## BNIP1, Vesicle transport protein SEC20, Homo sapiens [Q12981] (entries 1 to 274 of 548)

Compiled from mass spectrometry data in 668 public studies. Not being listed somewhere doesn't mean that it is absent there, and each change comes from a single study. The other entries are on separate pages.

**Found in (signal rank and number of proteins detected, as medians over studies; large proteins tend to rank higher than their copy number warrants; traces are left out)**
* small airway; #75 of 2600 (1 study)
* honeycomb cyst airway; #750 of 3500 (1 study)
* endothelial colony forming cells; #1200 of 8300 (1 study)
* foreskin fibroblasts; #1200 of 7200 (1 study)
* blood; #860 of 3400 (1 study)
* rectal cancer; #980 of 4000 (1 study)
* SK-MEL-2 cells; #1300 of 6600 (1 study)
* NCI-H2030 cells; #1300 of 6200 (1 study)
* Flp-In T-REx 293 cells; #1500 of 8300 (1 study)
* LPS141 cells; #1400 of 6600 (1 study)
* tumor pericytes; #1400 of 5600 (1 study)
* fibroblasts (Homo sapiens with Human betaherpesvirus 5); #1600 of 6900 (1 study)
* Hs 578T cells; #1500 of 5800 (1 study)
* 2-cell embryo; #1500 of 6100 (1 study)
* TT cells; #1800 of 8100 (1 study)
* N/TERT-1 keratinocytes; #1700 of 6900 (1 study)
* JHOC-5 cells; #1800 of 6900 (2 studies, 1100 to 2400)
* SW1463 cells; #2000 of 8600 (1 study)
* Ishikawa cells; #1800 of 6800 (1 study)
* 293T cells; #1900 of 7600 (1 study)
* germinal vesicle oocytes; #1700 of 6000 (1 study)
* infected red blood cells (Plasmodium falciparum with Homo sapiens); #990 of 1900 (1 study)
* temporal artery; #1500 of 4200 (1 study)
* 293T cells (Homo sapiens with Severe acute respiratory syndrome coronavirus 2); #2000 of 7600 (1 study)
* CD4+ T cells; #2000 of 7700 (2 studies, 1100 to 2900)
* IMR-90 cells; #2000 of 7500 (1 study)
* SNU-387 cells; #1900 of 6300 (2 studies, 1500 to 2200)
* proximal tubular epithelial cells; #1900 of 6400 (1 study)
* HFF-1 cells; #2000 of 7200 (2 studies, 1900 to 2100)
* pancreatic cancer cells; #1900 of 5900 (2 studies, 690 to 3000)
* OVCAR-8 cells; #2000 of 6600 (1 study)
* CD4+ CAR-T cells; #1800 of 5100 (1 study)
* embryoid bodies; #2200 of 7200 (1 study)
* sperm; #1800 of 5000 (4 studies, 1200 to 3000)
* Huh7 cells (Homo sapiens with Severe acute respiratory syndrome coronavirus 2); #2000 of 5900 (2 studies, 1900 to 2100)
* bone marrow mesenchymal stem cells; #2200 of 7100 (1 study)
* HFF-1 cells (Homo sapiens with Human betaherpesvirus 5); #1900 of 5100 (1 study)
* neural stem cells; #2400 of 8400 (2 studies, 2200 to 2600)
* HMy2.C1R cells; #2300 of 7700 (1 study)
* exocrine pancreas; #2000 of 5800 (2 studies, 1900 to 2100)
* HK-2 cells (Homo sapiens with Severe acute respiratory syndrome coronavirus 2); #1800 of 4300 (1 study)
* cardiac organoids; #1600 of 3700 (1 study)
* CaOV3 cells; #1900 of 5000 (1 study)
* BT-20 cells; #2100 of 6000 (2 studies, 1700 to 2500)
* H441 cells; #2300 of 7600 (3 studies, 730 to 2600)
* 1321N1 cells; #2800 of 11000 (1 study)
* T-REx-293 cells; #2300 of 7100 (2 studies, 2000 to 2500)
* osteoblasts; #2300 of 7100 (1 study)
* fibroblasts; #2300 of 7000 (4 studies, 2000 to 4300)
* KM12 cells; #2200 of 6700 (1 study)
* ARPE-19 cells; #2500 of 8300 (1 study)
* EA.hy926 cells; #2500 of 7900 (2 studies, 1500 to 3400)
* GSC456 glioblastoma stem cells; #2300 of 7000 (1 study)
* KM12SM cells; #2300 of 6700 (1 study)
* HLE-B3 cells; #1900 of 4600 (1 study)
* DAOY cells; #2100 of 5900 (2 studies, 1800 to 2400)
* pancreatic islets; #2100 of 5800 (2 studies, 2000 to 2200)
* blastocyst; #2100 of 5800 (1 study)
* MFM223 and MDA-MB-231 cells; #2300 of 6900 (1 study)
* osteosarcoma cells; #2400 of 7100 (1 study)
* MOLM-13 cells; #2500 of 7600 (2 studies, 2000 to 2900)
* LX-2 cells; #2400 of 7300 (2 studies, 2100 to 2800)
* LS1034 cells; #2500 of 7900 (1 study)
* leukemic stem/progenitor cells; #2600 of 7800 (1 study)
* bone marrow plasma cells; #2200 of 5900 (1 study)
* pancreas; #2300 of 6300 (2 studies, 1300 to 3300)
* cholangiocytes; #2500 of 7500 (1 study)
* MCF-7 cells; #2400 of 6500 (18 studies, middle half 2100 to 2700)
* differentiated neural progenitor cells; #2200 of 5900 (1 study)
* granulosa cells; #2100 of 5200 (2 studies, 1700 to 2500)
* colon organoids; #2500 of 7500 (1 study)
* Jurkat cells; #2500 of 7500 (9 studies, middle half 2400 to 2800)
* gingival fibroblasts (Homo sapiens with Human alphaherpesvirus 1); #2100 of 5200 (1 study)
* MCF10A cells; #2500 of 7200 (5 studies, 2200 to 3400)
* neutrophils; #1500 of 2500 (1 study)
* transplanted colon organoids; #2000 of 4700 (1 study)
* T cells; #2100 of 5100 (3 studies, 2100 to 2500)
* HT-1080 cells; #2700 of 8200 (3 studies, 2400 to 3200)
* MKN45 cells; #1500 of 2400 (1 study)
* HK-2 cells; #2000 of 4600 (2 studies, 1200 to 2900)
* KG-1a cells; #2300 of 6000 (1 study)
* Huh7 cells (Homo sapiens with MERS coronavirus); #2500 of 6900 (1 study)
* BEAS-2B cells; #2200 of 5200 (2 studies, 1800 to 2500)
* craniopharyngioma; #2200 of 5300 (1 study)
* occipital artery; #2000 of 4200 (1 study)
* A549-hACE2 cells (Homo sapiens with Severe acute respiratory syndrome coronavirus 2); #2500 of 6700 (1 study)
* skin organoid epidermis; #2500 of 7100 (1 study)
* KYSE-270 cells; #2800 of 8300 (1 study)
* MCF7 and T47D cells; #2600 of 7400 (1 study)
* intestinal organoid monolayers (Homo sapiens with microbial community); #2400 of 6300 (1 study)
* colon goblet cells; #2500 of 6800 (1 study)
* A549-hACE2 cells; #2500 of 6700 (1 study)
* testis; #2300 of 5700 (1 study)
* 22Rv1 cells; #2200 of 5200 (5 studies, 1100 to 3300)
* glioma stem cells; #2600 of 7000 (3 studies, 2300 to 6200)
* UT-7 cells; #2400 of 5900 (1 study)
* SK-MEL-147 cells; #2800 of 8000 (1 study)
* HMC3 cells; #2800 of 8100 (2 studies, 2100 to 3500)
* KG-1 cells; #2400 of 6000 (1 study)
* lymphoma cell lines; #3000 of 9100 (1 study)
* CD8+ CAR-T cells; #2500 of 6400 (1 study)
* BJ fibroblasts; #1600 of 2500 (1 study)
* Huh7 cells; #2700 of 7400 (9 studies, middle half 2200 to 2900)
* BeWo b30 cells; #2000 of 4000 (1 study)
* T47D cells; #2300 of 5600 (5 studies, 2000 to 2800)
* LS180 cells; #3300 of 11000 (1 study)
* Huh7 cells (Homo sapiens with SARS coronavirus); #2500 of 6500 (1 study)
* A673 cells; #2400 of 5900 (2 studies, 2300 to 2600)
* iPSC-derived midbrain dopaminergic neurons; #2600 of 6800 (2 studies, 1800 to 3500)
* PNT1A cells; #2300 of 5300 (1 study)
* T24 cells; #2800 of 7700 (2 studies, 2000 to 3600)
* heart; #2100 of 4200 (1 study)
* RKO cells; #2700 of 7100 (4 studies, 1200 to 3500)
* valve interstitial cells; #2800 of 7600 (1 study)
* pericytes (Homo sapiens with Severe acute respiratory syndrome coronavirus 2); #2600 of 6500 (1 study)
* prefrontal cortex; #3000 of 8500 (1 study)
* giant cell tumor of bone cells; #2700 of 7000 (1 study)
* trophectoderm-like cells; #3000 of 8600 (1 study)
* iPSC-derived neuronal cells; #2800 of 7600 (1 study)
* RERF-LC-KJ cells; #1900 of 3300 (1 study)
* liver spheroids; #2500 of 5900 (1 study)
* T-ALL cells; #2800 of 7500 (1 study)
* THP-1 macrophages; #2500 of 5600 (4 studies, 2200 to 4100)
* mesangial cells; #2700 of 6800 (1 study)
* RD cells; #2900 of 7700 (2 studies, 2700 to 3100)
* HEK293T cells; #2600 of 6300 (29 studies, middle half 2100 to 3200)
* AML cells; #2600 of 6300 (2 studies, 2400 to 2900)
* LGG275 astrocytoma cells; #2400 of 5300 (1 study)
* OCI-Ly1 cells; #3000 of 7900 (1 study)
* colorectal tumor; #3000 of 8000 (2 studies, 2800 to 3200)
* stratum corneum; #2000 of 3500 (1 study)
* A549 cells (Homo sapiens with Influenza A virus); #3100 of 8600 (3 studies, 2600 to 3300)
* induced neurons; #2900 of 7600 (3 studies, 2400 to 3100)
* kidney; #2700 of 6400 (1 study)
* ovarian clear cell carcinoma cells; #2600 of 6100 (1 study)
* AC16 cells (Homo sapiens with Severe acute respiratory syndrome coronavirus 2); #2200 of 4400 (1 study)
* VL-17A cells; #2600 of 6100 (1 study)
* MEG-01 cells; #2900 of 7300 (2 studies, 2600 to 3200)
* trophoblast stem cells; #2400 of 5200 (2 studies, 2400 to 2500)
* gastric cancer cell lines; #2900 of 7500 (1 study)
* skin fibroblasts; #2800 of 6700 (2 studies, 2400 to 3200)
* HaCaT cells; #3100 of 8400 (3 studies, 2800 to 4900)
* A549-ACE2 cells (Homo sapiens with Severe acute respiratory syndrome-related coronavirus); #2600 of 5700 (1 study)
* temporal cortex; #2400 of 4800 (2 studies, 1900 to 2800)
* U2OS cells; #2800 of 6700 (9 studies, middle half 1900 to 3000)
* SU.86.86 cells; #3000 of 7900 (1 study)
* placenta barrier model; #2900 of 7000 (1 study)
* HEK293 Flp-In cells; #3100 of 8400 (1 study)
* blood outgrowth endothelial cells; #3100 of 8300 (1 study)
* pericytes (Homo sapiens with Human immunodeficiency virus 1 with Severe acute respiratory syndrome coronavirus 2); #2800 of 6500 (1 study)
* dermal fibroblasts; #2600 of 5800 (7 studies, 1500 to 4100)
* monocyte-derived macrophages; #2600 of 5700 (6 studies, 2000 to 3400)
* SK-MEL-28 cells; #3600 of 11000 (1 study)
* BE(2)-C cells; #3000 of 7400 (1 study)
* SQ20B cells; #2000 of 3200 (1 study)
* OVSAHO cells; #2400 of 5000 (1 study)
* GP2d cells; #2900 of 6700 (1 study)
* prostate tumor orthograft (Homo sapiens with Mus musculus); #1900 of 3000 (1 study)
* synovial membrane; #2900 of 7000 (1 study)
* melanoma; #3000 of 7400 (2 studies, 1700 to 4300)
* U-87 MG cells; #3100 of 7900 (2 studies, 2000 to 4200)
* MRC-5 cells; #2700 of 5900 (1 study)
* HaCaT cells (Homo sapiens with Human alphaherpesvirus 1); #2700 of 5800 (1 study)
* iPSC-derived midbrain progenitor cells; #2900 of 6700 (1 study)
* MV4-11 cells; #2900 of 7000 (4 studies, 2600 to 3200)
* H460 cells; #2800 of 6500 (1 study)
* HEK293A cells; #2300 of 4400 (1 study)
* SK-N-BE(2) cells; #2800 of 6600 (2 studies, 2800 to 2900)
* BLM cells; #3100 of 7700 (1 study)
* HAP1 cells; #3000 of 7100 (9 studies, middle half 2100 to 3700)
* UM-UC-3 cells; #2500 of 5200 (1 study)
* A549-ACE2 cells; #2700 of 5700 (3 studies, 2500 to 3500)
* pericytes; #2900 of 6500 (1 study)
* MDA-MB-231-LM2 cells; #2700 of 5600 (1 study)
* HCT116 cells; #2800 of 6100 (22 studies, middle half 2400 to 3200)
* liver endothelial cells; #3300 of 8400 (1 study)
* MDA-MB-468 cells; #2900 of 6700 (3 studies, 2700 to 4100)
* mobilized peripheral blood CD34+ cells; #3300 of 8300 (1 study)
* HCC1937 cells; #2300 of 4100 (1 study)
* RPE1 cells; #2600 of 5100 (2 studies, 1400 to 3700)
* EBC-1 cells; #2600 of 5000 (2 studies, 1900 to 3200)
* platelets; #2100 of 3500 (2 studies, 2000 to 2300)
* Kasumi-1 cells; #2600 of 5200 (2 studies, 2200 to 3100)
* WM239A cells; #3100 of 7200 (1 study)
* SW620 cells; #3000 of 6800 (3 studies, 3000 to 3100)
* skeletal muscle; #2100 of 3200 (3 studies, 1200 to 2600)
* RPMI-8226 cells; #2900 of 6200 (2 studies, 2700 to 3100)
* cardiac fibroblasts; #2300 of 3900 (1 study)
* ME-1 cells; #2800 of 5800 (1 study)
* HEK293 cells; #3100 of 7000 (34 studies, middle half 2100 to 3700)
* kidney tubular epithelial cells; #3500 of 9200 (1 study)
* MDA-MB-231 cells; #2800 of 5900 (17 studies, middle half 2400 to 3200)
* PSN1 cells; #3500 of 8900 (1 study)
* iPSC-derived neural cells; #3400 of 8300 (1 study)
* MRC-5 cells (Homo sapiens with Simian adenovirus Y25 with Severe acute respiratory syndrome coronavirus 2); #2800 of 5900 (1 study)
* liver; #2700 of 5300 (7 studies, 2200 to 3300)
* OCI-AML2 cells; #2500 of 4400 (2 studies, 1600 to 3300)
* NALM-6 cells; #3300 of 8100 (1 study)
* retinal pigment epithelium; #3100 of 7100 (1 study)
* substantia nigra; #2600 of 5000 (2 studies, 2400 to 2900)
* breast; #3000 of 6600 (2 studies, 2900 to 3200)
* neural progenitor cells; #3200 of 7300 (3 studies, 3100 to 3800)
* lung tumor; #3100 of 6800 (2 studies, 2100 to 4100)
* microglia; #3200 of 7200 (1 study)
* K562 cells; #2900 of 6200 (15 studies, middle half 2400 to 3300)
* jejunal enterocytes; #2900 of 6200 (1 study)
* cerebral organoids; #3200 of 7200 (4 studies, 3100 to 3700)
* OECM-1 cells; #3100 of 6700 (1 study)
* myotubes; #2600 of 4800 (1 study)
* SD-1 cells; #2800 of 5700 (1 study)
* aortic endothelial cells; #3500 of 8600 (1 study)
* RC-K8 cells; #3300 of 7800 (1 study)
* ES-2 cells; #2600 of 4800 (1 study)
* SUM159PT cells; #2800 of 5600 (3 studies, 2200 to 4100)
* PC-3 cells; #3200 of 7200 (6 studies, 2400 to 5200)
* HUVEC; #3100 of 6500 (5 studies, 2800 to 3600)
* Mono-Mac-6 cells; #2900 of 6000 (1 study)
* THP-1 cells; #3000 of 6100 (10 studies, middle half 2200 to 3200)
* H1299 cells; #3300 of 7500 (2 studies, 2300 to 4300)
* A549-ACE2 cells (Homo sapiens with Severe acute respiratory syndrome coronavirus 2); #2900 of 5700 (3 studies, 2600 to 3400)
* JSQ-3 cells; #2200 of 3300 (1 study)
* heart left ventricle; #3100 of 6800 (2 studies, 2600 to 3700)
* HepG2 cells; #3300 of 7400 (14 studies, middle half 3000 to 3700)
* A549 cells (Homo sapiens with Influenza B virus); #2800 of 5300 (1 study)
* exocrine pancreas parenchyma; #2900 of 5900 (1 study)
* iPSC-derived dopaminergic neurons; #3600 of 8800 (1 study)
* interventricular septum; #2800 of 5400 (1 study)
* articular chondrocytes; #3300 of 7200 (1 study)
* bladder cancer cell lines; #2700 of 4900 (1 study)
* A375R cells; #2900 of 5600 (1 study)
* left ventricle; #3100 of 6200 (3 studies, 2800 to 3300)
* lung; #3600 of 8800 (3 studies, 3400 to 5300)
* brain; #2900 of 5500 (2 studies, 2700 to 3100)
* NB1 cells; #3600 of 8300 (2 studies, 3400 to 3700)
* LNCaP cells; #3100 of 6300 (5 studies, 1800 to 5200)
* ERα-CALUX cells; #2700 of 4700 (1 study)
* dermal microvascular endothelial cells; #3200 of 6700 (2 studies, 2900 to 3500)
* iPSC-derived neurons; #3400 of 7500 (4 studies, 2900 to 4800)
* OV231 cells; #3300 of 7200 (1 study)
* fibroblasts (Homo sapiens with human cytomegalovirus); #3200 of 6600 (1 study)
* SK-BR-3 cells; #3000 of 5700 (2 studies, 2900 to 3000)
* SIG-M5 cells; #3000 of 5800 (1 study)
* esophagus; #2700 of 4600 (2 studies, 2000 to 3300)
* MIA PaCa-2 cells; #3300 of 6800 (5 studies, 2300 to 4200)
* SKM-1 cells; #3100 of 6000 (1 study)
* brain endothelial cells; #3600 of 8500 (1 study)
* skin-derived mast cells; #2500 of 4100 (1 study)
* cortical organoids; #2800 of 4800 (1 study)
* PLB-985 cells; #3000 of 5900 (1 study)
* OMM2.5 cells; #2300 of 3400 (1 study)
* HCT-15 cells; #3000 of 5900 (2 studies, 2900 to 3200)
* EOL-1 cells; #3000 of 5900 (1 study)
* skin tumor; #3200 of 6500 (1 study)
* TIG-3 cells; #3200 of 6700 (1 study)
* iPSC-derived macrophages; #3400 of 7200 (2 studies, 2300 to 4400)
* lung endothelial cells; #3700 of 8500 (1 study)
* HEL cells; #3000 of 5500 (1 study)
* brain organoids (Homo sapiens with Oropouche virus); #2900 of 5200 (1 study)
* SK-N-BE(2) cells (Homo sapiens with Human alphaherpesvirus 3); #3000 of 5600 (1 study)
* astrocytes (Homo sapiens with Human immunodeficiency virus 1 with Severe acute respiratory syndrome coronavirus 2); #3000 of 5600 (1 study)
* Caco-2 cells; #3300 of 6800 (3 studies, 2900 to 3500)
* diffuse intrinsic pontine glioma cells; #2600 of 4100 (1 study)
* cardiac endothelial cells; #3700 of 8400 (1 study)
* KM12C cells; #3300 of 6800 (1 study)
* COR-L24 cells; #3700 of 8500 (1 study)
* coronary artery endothelial cells; #2800 of 4800 (1 study)
* HFFF-TERT fibroblasts (Homo sapiens with Human betaherpesvirus 5); #3400 of 7000 (2 studies, 3300 to 3400)
* bile duct; #2700 of 4600 (1 study)
* kidney endothelial cells; #3700 of 8500 (1 study)
* MM.1S cells; #3200 of 6400 (4 studies, 2700 to 3600)
* U937 cells; #3200 of 6100 (4 studies, 2800 to 3900)
* ovarian tumor; #3700 of 8100 (2 studies, 3300 to 4000)
* PEO1 cells; #3200 of 6300 (1 study)
* OVCAR-3 cells; #3800 of 8700 (2 studies, 3500 to 4100)